Title: Protein composition of dried, milled sea lettuce (Ulva ohnoi) biomass grown in outdoor seawater tanks

The green marine macroalga Ulva ohnoi (sea lettuce) was grown in outdoor tanks with running seawater and nutrient additions, then rinsed briefly in tap water, dried at 40 °C and milled. This unwashed biomass is the intermediate from which a flour being considered as a novel food is made by further washing and gamma irradiation. Proteins were extracted from the dry powder with an SDS buffer and identified by label-free mass spectrometry. No annotated Ulva proteome exists, so peptides were matched against all Ulvophyceae sequences in a public database, and many hits carry names from related green algae.

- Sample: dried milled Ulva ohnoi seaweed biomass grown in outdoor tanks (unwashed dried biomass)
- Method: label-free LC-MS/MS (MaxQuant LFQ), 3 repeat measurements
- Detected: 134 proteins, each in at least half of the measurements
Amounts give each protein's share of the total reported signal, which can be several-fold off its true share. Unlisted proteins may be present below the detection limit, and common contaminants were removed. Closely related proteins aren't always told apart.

rank	gene_or_accession	description	matched_species	amount (%)	seen_in
1	gi|1913932243	ribulose-1,5-bisphosphate carboxylase/oxygenase large subunit (chloroplast)	Ulva ohnoi	12	3/3
2	gi|262072919	ribulose bisphosphate carboxylase small subunit	Ulva ohnoi	9.2	3/3
3	gi|363992288	glyceraldehyde-3-phosphate dehydrogenase, partial	Ulva ohnoi	4.6	3/3
4	gi|960515069	ATP synthase subunit beta (chloroplast)	Ulva ohnoi	3.8	3/3
5	gi|971821846	ATP synthase subunit alpha (chloroplast)	Ulva ohnoi	3.8	3/3
6	gi|960515080	photosystem II CP43 reaction center protein (chloroplast)	Ulva ohnoi	3.7	3/3
7	gi|971821870	photosystem I iron-sulfur center (chloroplast)	Ulva ohnoi	3.5	3/3
8	gi|1197510917	cytochrome b559 alpha subunit of photosystem II (chloroplast)	Sarcinofilum mucosum	3.4	3/3
9	gi|2094398644	unnamed protein product	Ostreobium quekettii	2.5	3/3
10	gi|2159116861	photosystem II CP47 chlorophyll apoprotein (chloroplast)	Ulva ohnoi	2.4	3/3
11	gi|148524173	elongation factor-1 alpha-like protein, partial	Ulva ohnoi	2.3	3/3
12	gi|1915399068	light-harvesting complex II protein, partial	Ulva ohnoi	2.3	3/3
13	gi|1691372282	photosystem II D2 protein (chloroplast)	Ulva ohnoi	2.1	3/3
14	gi|1913932603	elongation factor Tu (chloroplast)	Ulva ohnoi	2	3/3
15	gi|1915399072	light-harvesting complex II protein, partial	Ulva ohnoi	1.8	3/3
16	gi|1033204548	photosystem II protein D1 (chloroplast)	Ulva ohnoi	1.7	3/3
17	gi|1189341128	photosystem I P700 chlorophyll a apoprotein A2 (chloroplast)	Ulva ohnoi	1.6	3/3
18	gi|2094394365	unnamed protein product	Ostreobium quekettii	1.6	3/3
19	gi|1915399062	photosystem II minor chlorophyll a-b binding protein, partial	Ulva ohnoi	1.5	3/3
20	gi|288816175	oxygen-evolving enhancer protein, partial	Ulva ohnoi	1.3	3/3
21	gi|108796947	Photosystem II reaction center protein L	Tupiella akineta	1.3	3/3
22	gi|1573679550	Chain D, PsaD		1.1	3/3
23	gi|2094406244	unnamed protein product	Ostreobium quekettii	1.1	3/3
24	gi|1915399070	light-harvesting complex II protein, partial	Ulva ohnoi	1.1	3/3
25	gi|1915399084	light-harvesting complex I protein, partial	Ulva ohnoi	1	3/3
26	gi|304555563	heat shock protein 70	Ulva ohnoi	1	3/3
27	gi|284177802	glyceraldehyde-3-phosphate dehydrogenase, partial	Ulva ohnoi	1	3/3
28	gi|1392939371	ATP synthase subunit b (chloroplast)	Ulva ohnoi	0.97	3/3
29	gi|2094397070	unnamed protein product, partial	Ostreobium quekettii	0.89	3/3
30	gi|1915399086	light-harvesting complex I protein, partial	Ulva ohnoi	0.84	3/3
31	gi|50355625	actin	Ulva ohnoi	0.83	3/3
32	gi|2094406258	unnamed protein product	Ostreobium quekettii	0.82	3/3
33	gi|1392939377	apocytochrome f (chloroplast)	Ulva ohnoi	0.8	3/3
34	gi|255103522	alpha tubulin	Ulva ohnoi	0.79	3/3
35	gi|2194740928	photosystem I P700 chlorophyll a apoprotein A1 (chloroplast)	Ulva ohnoi	0.72	3/3
36	gi|1605131086	ATP synthase subunit alpha (mitochondrion)	Ulva ohnoi	0.72	3/3
37	gi|149275667	iron-superoxide dismutase 1	Ulva ohnoi	0.68	3/3
38	gi|1691372296	apocytochrome f (chloroplast)	Ulva ohnoi	0.65	3/3
39	gi|224593213	translation elongation factor-like protein, partial	Ulvella repens	0.63	3/3
40	gi|2094405890	unnamed protein product	Ostreobium quekettii	0.63	3/3
41	gi|2094403040	unnamed protein product	Ostreobium quekettii	0.59	3/3
42	gi|1066401793	S-Adenosylmethionine synthetase	Ulva ohnoi	0.57	3/3
43	gi|378940384	heat shock protein 70	Ulva ohnoi	0.53	3/3
44	gi|2094406575	unnamed protein product	Ostreobium quekettii	0.5	3/3
45	gi|355340447	chloroplast photosystem II subunit S	Ulva ohnoi	0.48	3/3
46	gi|1691372259	cytochrome b6 (chloroplast)	Ulva ohnoi	0.4	3/3
47	gi|149275671	ATP-dependent Clp protease regulatory subunit ClpC	Ulva ohnoi	0.4	3/3
48	gi|2094397932	unnamed protein product	Ostreobium quekettii	0.39	3/3
49	gi|1595658764	alpha carbonic anhydrase 1	Ulva ohnoi	0.39	3/3
50	gi|1392939356	30S ribosomal protein S7 (chloroplast)	Ulva ohnoi	0.38	3/3
51	gi|371940442	heat shock protein 90	Ulva ohnoi	0.36	3/3
52	gi|363992276	beta-tubulin	Ulva ohnoi	0.35	3/3
53	gi|969822379	actin, partial	Valonia macrophysa	0.32	3/3
54	gi|2094397079	unnamed protein product	Ostreobium quekettii	0.29	3/3
55	gi|82658838	ascorbate peroxidase	Ulva ohnoi	0.29	3/3
56	gi|2094405795	unnamed protein product	Ostreobium quekettii	0.29	3/3
57	gi|1033204528	30S ribosomal protein S8 (chloroplast)	Ulva ohnoi	0.28	3/3
58	gi|1189341044	ATP synthase epsilon chain (chloroplast)	Ulva ohnoi	0.28	3/3
59	gi|149275657	cyclophilin	Ulva ohnoi	0.27	3/3
60	gi|2094406022	unnamed protein product	Ostreobium quekettii	0.26	2/3
61	gi|2094394066	unnamed protein product	Ostreobium quekettii	0.25	3/3
62	gi|2094394807	unnamed protein product	Ostreobium quekettii	0.25	3/3
63	gi|1005667238	mitochondrial ATP synthase gamma subunit	Ulva ohnoi	0.25	3/3
64	gi|222431913	protein disulfide isomerase 1	Ulva ohnoi	0.25	3/3
65	gi|2094406624	unnamed protein product	Ostreobium quekettii	0.24	3/3
66	gi|1189341032	30S ribosomal protein S11 (chloroplast)	Ulva ohnoi	0.23	3/3
67	gi|2094396937	unnamed protein product	Ostreobium quekettii	0.23	3/3
68	gi|1033204490	50S ribosomal protein L12 (chloroplast)	Ulva ohnoi	0.22	3/3
69	gi|2094397082	unnamed protein product	Ostreobium quekettii	0.22	3/3
70	gi|2094399503	unnamed protein product	Ostreobium quekettii	0.21	3/3
71	gi|1005667236	ribulose bisphosphate carboxylase small chain	Ulva ohnoi	0.2	3/3
72	gi|1033204526	50S ribosomal protein L14 (chloroplast)	Ulva ohnoi	0.19	3/3
73	gi|2493128	V-type proton ATPase subunit B 2		0.18	3/3
74	gi|149275661	peptide methionine sulfoxide reductase A	Ulva ohnoi	0.17	3/3
75	gi|1392939344	50S ribosomal protein L5 (chloroplast)	Ulva ohnoi	0.17	3/3
76	gi|371940440	heat shock protein 60	Ulva ohnoi	0.17	3/3
77	gi|325991011	histone H3, partial	Ulvella repens	0.17	3/3
78	gi|2050189497	magnesium-chelatase subunit ChlI (chloroplast)	Ulva ohnoi	0.16	3/3
79	gi|2094403859	unnamed protein product	Ostreobium quekettii	0.15	3/3
80	gi|2094404310	unnamed protein product	Ostreobium quekettii	0.15	3/3
81	gi|1066401719	hypothetical protein	Ulva ohnoi	0.15	3/3
82	gi|1189341113	50S ribosomal protein L2 (chloroplast)	Ulva ohnoi	0.14	3/3
83	gi|342316037	pyruvate orthophosphate dikinase	Ulva ohnoi	0.14	3/3
84	gi|284073110	40S ribosomal protein S9, partial	Ulvella repens	0.14	2/3
85	gi|170294001	ATP synthase beta subunit, partial (plastid)	Caulerpa brownii	0.13	3/3
86	gi|1392939386	30S ribosomal protein S4 (chloroplast)	Ulva ohnoi	0.13	3/3
87	gi|2094401851	unnamed protein product	Ostreobium quekettii	0.13	3/3
88	gi|149275665	manganese superoxide dismutase	Ulva ohnoi	0.13	3/3
89	gi|284073126	40S ribosomal protein S9, partial	Ulva ohnoi	0.12	2/3
90	gi|167515245	chloroplast ribulose-1,5-bisphosphate carboxylase/oxygenase small subunit	Ulva ohnoi	0.12	3/3
91	gi|1868428161	ribulose-1,5-bisphosphate carboxylase/oxygenase large subunit, partial (chloroplast)	Ulva ohnoi	0.11	3/3
92	gi|2094401600	unnamed protein product	Ostreobium quekettii	0.1	3/3
93	gi|1033204491	30S ribosomal protein S9 (chloroplast)	Ulva ohnoi	0.1	3/3
94	gi|2094406809	unnamed protein product	Ostreobium quekettii	0.099	3/3
95	gi|82658844	glutathione reductase	Ulva ohnoi	0.095	3/3
96	gi|950639281	cytochrome c oxidase subunit 2 (mitochondrion)	Ulva ohnoi	0.095	3/3
97	gi|2094394063	unnamed protein product	Ostreobium quekettii	0.092	3/3
98	gi|2094396972	unnamed protein product	Ostreobium quekettii	0.089	3/3
99	gi|82658840	catalase	Ulva ohnoi	0.088	3/3
100	gi|2094404953	unnamed protein product	Ostreobium quekettii	0.086	3/3
101	gi|1033204493	30S ribosomal protein S18 (chloroplast)	Ulva ohnoi	0.084	3/3
102	gi|2094400989	unnamed protein product	Ostreobium quekettii	0.082	3/3
103	gi|2094395325	unnamed protein product	Ostreobium quekettii	0.08	2/3
104	gi|2094405816	unnamed protein product	Ostreobium quekettii	0.079	3/3
105	gi|2094405067	unnamed protein product	Ostreobium quekettii	0.079	3/3
106	gi|1066401967	hypothetical protein	Ulva ohnoi	0.072	3/3
107	gi|1392939350	50S ribosomal protein L23 (chloroplast)	Ulva ohnoi	0.072	3/3
108	gi|3329471	5-adenylylsulfate kinase	Ulva ohnoi	0.067	3/3
109	gi|2085614982	heat shock protein 90, partial	Caulerpa lentillifera	0.065	3/3
110	gi|1392939374	30s ribosomal protein S2 (chloroplast)	Ulva ohnoi	0.064	3/3
111	gi|2094395023	unnamed protein product, partial	Ostreobium quekettii	0.063	3/3
112	gi|2094394604	unnamed protein product	Ostreobium quekettii	0.057	3/3
113	gi|2094401916	unnamed protein product	Ostreobium quekettii	0.056	3/3
114	gi|635148965	phototropin	Percursaria percursa	0.054	3/3
115	gi|257315239	unnamed protein product	Ulva ohnoi	0.053	3/3
116	gi|1392939307	ATP synthase F0 subunit 8 (mitochondrion)	Ulva ohnoi	0.051	3/3
117	gi|1915399066	light-harvesting complex II protein, partial	Ulva ohnoi	0.046	2/3
118	gi|2094403541	unnamed protein product	Ostreobium quekettii	0.044	2/3
119	gi|1854743703	glutamate synthase, partial	Ulva ohnoi	0.041	3/3
120	gi|1854743180	glutamine synthetase	Ulva ohnoi	0.038	3/3
121	gi|1001184707	NADH-ubiquinone oxidoreductase 49 kDa subunit (mitochondrion)	Ulva ohnoi	0.033	3/3
122	gi|1595965169	plastid 4-hydroxy-3-methylbut-2-en-1-yl diphosphate synthase precursor	Ulva ohnoi	0.032	3/3
123	gi|197631364	methionine sulfoxide reductase B	Ulva ohnoi	0.031	3/3
124	gi|222431909	20S proteasome beta subunit F1	Ulva ohnoi	0.031	3/3
125	gi|1066401839	small rab-related GTPase	Ulva ohnoi	0.03	3/3
126	gi|1595965175	plastid 1-deoxy-D-xylulose 5-phosphate reductoisomerase	Ulva ohnoi	0.029	3/3
127	gi|807046095	ATP synthase subunit alpha (chloroplast)	Ulva ohnoi	0.029	3/3
128	gi|2094406985	unnamed protein product	Ostreobium quekettii	0.028	2/3
129	gi|969822363	actin, partial	Bryopsis plumosa	0.028	2/3
130	gi|1595965173	plastid 1-deoxy-D-xylulose 5-phosphate synthase	Ulva ohnoi	0.02	3/3
131	gi|2094394529	unnamed protein product	Ostreobium quekettii	0.019	2/3
132	gi|2017997668	photosystem I assembly protein Ycf1 (chloroplast)	Ulva ohnoi	0.015	3/3
133	gi|1033204536	acetyl-coenzyme A carboxylase carboxyl transferase subunit beta (chloroplast)	Ulva ohnoi	0.015	3/3
134	gi|149275669	iron-superoxide dismutase 2	Ulva ohnoi	0.012	2/3

Rubisco large and small subunits lead the list, followed by chloroplast ATP synthase, photosystem I and II core proteins and light-harvesting complex proteins, as expected for a photosynthetic thallus. Glyceraldehyde-3-phosphate dehydrogenase, one of the proteins with high sequence similarity to known food allergens, is among the most abundant. Many entries are unannotated 'unnamed protein product' sequences from related algae such as Ostreobium, and because the seaweed was grown in non-sterile seawater, minor contributions from epiphytic organisms cannot be excluded. Values are each protein's share of total measured intensity, not absolute amounts. The three replicates are technical repeats of a single biomass sample.